**OLFML3 (Olfactomedin like 3) in Felis catus [A0ABI8ADT0]**

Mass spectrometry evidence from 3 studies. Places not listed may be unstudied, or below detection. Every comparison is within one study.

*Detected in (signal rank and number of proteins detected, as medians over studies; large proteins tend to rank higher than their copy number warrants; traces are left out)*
* blood serum	rank 430 of 1600 (1 study)
* connective tissue	rank 580 of 1800 (1 study)
* renal cortex	rank 1400 of 2600 (1 study)
* renal medulla	rank 1400 of 2400 (1 study)